Title: TPPP Tubulin polymerization promoting protein, Equus caballus

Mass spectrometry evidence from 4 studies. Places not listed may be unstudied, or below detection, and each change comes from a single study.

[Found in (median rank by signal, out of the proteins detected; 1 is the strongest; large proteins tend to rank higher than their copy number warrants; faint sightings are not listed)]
• right ventricle — no. 1700 of 4600 (1 study)
• left atrium — no. 1500 of 3100 (3 studies, 1500 to 2000)
• deep digital flexor tendon — no. 1800 of 3900 (1 study)
• left ventricle — no. 1800 of 3600 (2 studies, 1800 to 1900)
• right atrium — no. 2000 of 3900 (2 studies, 1900 to 2000)
• common digital extensor tendon — no. 2200 of 3800 (1 study)
• superficial digital flexor tendon — no. 2500 of 4600 (1 study)